## adck5 (aarF domain containing kinase 5), Danio rerio [ENSDARP00000117381]

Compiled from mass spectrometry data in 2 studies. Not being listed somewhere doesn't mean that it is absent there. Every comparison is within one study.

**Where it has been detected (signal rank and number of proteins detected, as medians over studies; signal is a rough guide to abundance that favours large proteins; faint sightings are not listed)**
  atrium | rank 1500 of 5300 (1 study)
  ventricle | rank 1900 of 5000 (1 study)
  sperm | rank 2200 of 4700 (1 study)